# LOC102163838, Non-secretory ribonuclease, Sus scrofa [A0A287AE25]

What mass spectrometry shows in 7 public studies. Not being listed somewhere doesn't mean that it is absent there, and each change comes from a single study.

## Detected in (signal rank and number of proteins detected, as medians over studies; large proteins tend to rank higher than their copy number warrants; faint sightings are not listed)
- proximal colon  rank 270 of 3500 (1 study)
- feces (microbial community with Sus scrofa domesticus)  rank 87 of 160 (1 study)
- small intestine submucosa  rank 690 of 1300 (1 study)
- lung  rank 1700 of 6100 (1 study)
- lung  rank 1900 of 4600 (1 study)
- distal colon  rank 1700 of 3200 (1 study)
- airway leukocytes  rank 1600 of 2400 (1 study)

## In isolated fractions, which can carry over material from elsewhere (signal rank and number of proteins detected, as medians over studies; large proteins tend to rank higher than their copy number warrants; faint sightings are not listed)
- small intestine, extracellular matrix  rank 32 of 700 (1 study)
- small intestine, decellularized extracellular matrix  rank 30 of 320 (1 study)